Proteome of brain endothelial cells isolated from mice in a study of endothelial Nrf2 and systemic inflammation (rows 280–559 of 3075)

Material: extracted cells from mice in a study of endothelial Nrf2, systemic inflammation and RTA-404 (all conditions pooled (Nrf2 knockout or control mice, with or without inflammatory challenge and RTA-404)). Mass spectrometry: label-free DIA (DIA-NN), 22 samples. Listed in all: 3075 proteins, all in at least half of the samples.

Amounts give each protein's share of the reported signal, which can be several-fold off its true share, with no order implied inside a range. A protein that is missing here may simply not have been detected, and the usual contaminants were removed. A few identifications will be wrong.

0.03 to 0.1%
Abcb6 [Q9DC29]; Ablim1 [Q8K4G5]; Acat1 [Q8QZT1]; Akr1b1 [P45376]; Aldh4a1 [Q8CHT0]; Aldoc [P05063]; Ap2m1 [P84091]; Atp1a2 [Q6PIE5]; Atp1b3 [P97370]; Atp5me [Q06185]; Ca4 [Q64444]; Capn2 [O08529]; Capza2 [P47754]; Cd34 [Q64314]; Chchd3 [D3Z0L4]; Cobll1 [Q3UMF0]; Cox4i1 [P19783].
Cpne1 [Q8C166]; Ctnnb1 [Q02248]; Ctnnd1 [P30999]; Decr1 [Q9CQ62]; Dync1h1 [Q9JHU4]; Ech1 [O35459]; Eef1g [Q9D8N0]; Elavl1 [P70372]; Esyt2 [Q3TZZ7]; Fus [P56959]; Gatm [Q9D964]; Glul [P15105]; Gm20390 [E9PZF0]; Gnas [P63094]; H2bc21 [Q64524]; H3c1/H3c2 [P68433]; Hnrnpa0 [Q9CX86].
Hnrnpc [Q9Z204]; Hnrnpul2 [Q00PI9]; Hp1bp3 [Q3TEA8]; Hspe1 [Q64433]; Ilk [O55222]; Iqgap1 [Q9JKF1]; Lamp1 [P11438]; Ldha [P06151]; Lmo7 [E9PYF4]; Mtarc2 [Q922Q1]; Myh10 [Q61879]; Nampt [Q99KQ4]; Nebl [Q9DC07]; Niban2 [Q8R1F1]; Nono [Q99K48]; Palmd [A0A0R4J0J0]; Park7 [Q99LX0].
Pcbp1 [P60335]; Pdha1 [P35486]; Pebp1 [P70296]; Ppia [P17742]; Ppp2cb [P62715]; Ppp2r1a [Q76MZ3]; Prkcsh [O08795]; Psma1 [Q9R1P4]; Ptms [Q9D0J8]; Rab5c [P35278]; Rab7a [P51150]; Rbbp4 [Q60972]; Rdh11 [Q9QYF1]; Rhoa [Q9QUI0]; Rpl12 [P35979]; Rpl26 [P61255]; Rpl34 [Q9D1R9].
Rpl6 [P47911]; Rps11 [P62281]; Rps7 [P62082]; Rras [P10833]; Rsu1 [Q01730]; Rtn4 [Q99P72]; Samhd1 [Q60710]; Sdhb [Q9CQA3]; Slc25a1 [Q8JZU2]; Sod2 [P09671]; Sorbs1 [E9QNA7]; Sri [Q6P069]; Srsf2 [Q62093]; Ssr4 [Q62186]; Sucla2 [Q9Z2I9]; Tbcb [Q9D1E6]; Tmed10 [Q9D1D4].
Uba1 [Q02053]; Uba2 [Q9Z1F9]; Vdac1 [Q60932]; Vdac3 [Q60931]; Wdr1 [O88342]; Ywhaq [P68254].

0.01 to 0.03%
Abcc4 [E9Q236]; Adh5 [P28474]; Afdn [Q9QZQ1]; Ahcy [P50247]; Ak3 [Q9WTP7]; Aldh6a1 [Q9EQ20]; Aldh9a1 [Q9JLJ2]; Anxa3 [O35639]; Ap2b1 [Q9DBG3]; Arf2 [Q8BSL7]; Arf4 [P61750].
Arf5 [P84084]; Arl6ip5 [Q8R5J9]; Asah1 [Q9WV54]; Atl3 [Q91YH5]; Atp1b2 [P14231]; Atp5o [A0A338P776]; Atp6v1b2 [P62814]; Atp6v1e1 [P50518]; Cast [P51125]; Cavin3 [Q91VJ2]; Cbx3 [P23198].
Cct2 [P80314]; Cct4 [P80315]; Cct6a [P80317]; Cct7 [P80313]; Cct8 [P42932]; Cd151 [O35566]; Cd2ap [Q9JLQ0]; Cenpv [Q9CXS4]; Cgnl1 [Q6AW69]; Cisd1 [Q91WS0]; Clic1 [Q9Z1Q5].
Clta [O08585]; Col1a2 [Q01149]; Copb2 [O55029]; Coro1b [Q9WUM3]; Cpt1a [P97742]; Ctbp2 [P56546]; Cttn [Q60598]; Cyc1 [Q9D0M3]; Ddx39b [Q9Z1N5]; Ddx3x [Q62167]; Ddx5 [Q61656].
Dhx9 [A0A087WPL5]; Dnaja1 [P63037]; Dnajb11 [Q99KV1]; Dnm2 [P39054]; Dock9 [E9QMR2]; Eci1 [P42125]; Ehd2 [Q8BH64]; Ehd4 [Q9EQP2]; Eif3g [Q9Z1D1]; Eif4a1 [P60843]; Eif4a3 [Q91VC3].
Eloc [P83940]; Emcn [Q9R0H2]; Eml2 [Q7TNG5]; Epb41l2 [O70318]; Epha2 [Q03145]; Esam [Q925F2]; Etfa [Q99LC5]; F11r [O88792]; Fbl [P35550]; Fmo1 [P50285]; Fmo2 [Q8K2I3].
Ganab [Q8BHN3]; Gbp7 [Q91Z40]; Gemin5 [Q8BX17]; Gsr [P47791]; Gstm7 [Q80W21]; Gvin1 [Q80SU7]; H2-K1 [P01901]; Hdac1 [O09106]; Hip1 [Q8VD75]; Hmgcs2 [P54869]; Hnrnpab [Q99020].
Hyou1 [Q9JKR6]; Ifitm3 [Q9CQW9]; Itga6 [Q61739]; Kif5b [Q61768]; Lama2 [Q60675]; Lamb2 [Q61292]; Lima1 [Q9ERG0]; Macf1 [B1ARU4]; Macroh2a2 [Q8CCK0]; Maob [Q8BW75]; Mbnl2 [Q8C181].
Mvp [Q9EQK5]; Mydgf [Q9CPT4]; Myo1c [Q9WTI7]; Nckap1 [P28660]; Ndrg1 [Q62433]; Ndufs7 [Q9DC70]; Nid1 [P10493]; Nomo1 [Q6GQT9]; Nos3 [P70313]; Nsf [P46460]; Numa1 [E9Q7G0].
Ocln [Q61146]; Oxct1 [Q9D0K2]; Pa2g4 [P50580]; Pacsin2 [Q9WVE8]; Palm [Q9Z0P4]; Parvb [Q9ES46]; Pdia6 [Q922R8]; Pecam1 [Q08481]; Pfkl [P12382]; Pgd [Q9DCD0]; Phb2 [O35129].
Picalm [Q7M6Y3]; Plod3 [Q9R0E1]; Plp1 [P60202]; Por [P37040]; Ppib [P24369]; Prkaca [P05132]; Prpf19 [Q99KP6]; Psip1 [Q99JF8]; Psma3 [O70435]; Psme1 [P97371]; Ptbp3 [Q8BHD7].
Ptma [P26350]; Rab18 [P35293]; Rab6a [P35279]; Rab8a [P55258]; Rala [P63321]; Rbmxl1 [Q91VM5]; Rpl10 [Q6ZWV3]; Rpl10a [A0A3B2WBL1]; Rpl24 [Q8BP67]; Rpl29 [P47915]; Rpl3 [P27659].
Rpl31 [P62900]; Rpl36a [P83882]; Rpl37a [P61514]; Rpl7a [P12970]; Rps13 [P62301]; Rps16 [P14131]; Rps26 [P62855]; Rps8 [P62242]; Rrbp1 [Q99PL5]; Ruvbl1 [P60122]; Sap18 [O55128].
Scamp1 [Q8K021]; Scp2 [P32020]; Sec22b [O08547]; Sec23a [Q01405]; Sec61a1 [P61620]; Septin2 [P42208]; Septin9 [Q80UG5]; Serpinc1 [P32261]; Sf3b3 [Q921M3]; Sfxn3 [Q91V61]; Slc16a1 [P53986].
Slc1a2 [P43006]; Slc25a11 [Q9CR62]; Slc25a18 [Q9DB41]; Slc25a20 [Q9Z2Z6]; Slc4a1 [P04919]; Slco1a4 [Q9EP96]; Snd1 [Q78PY7]; Sorbs2 [B2RXQ9]; Sorbs3 [Q9R1Z8]; Sqor [Q9R112]; Srsf1 [Q6PDM2].
Srsf3 [P84104]; Ssb [P32067]; Stat1 [A0A087WSP5]; Stat3 [P42227]; Stmn1 [P54227]; Stom [P54116]; Suclg1 [Q9WUM5]; Sumo2 [P61957]; Syncrip [Q7TMK9]; Synm [Q70IV5]; Tbca [P48428].
Tecr [Q9CY27]; Tfg [Q9Z1A1]; Tmem30a [Q8VEK0]; Tns1 [E9Q0S6]; Tpd52l2 [Q9CYZ2]; Tra2b [P62996]; Tubb4b [P68372]; U2af1 [Q9D883]; Uggt1 [Q6P5E4]; Usp14 [Q9JMA1]; Utrn [E9Q6R7].
Vat1 [Q62465]; Zmpste24 [Q80W54].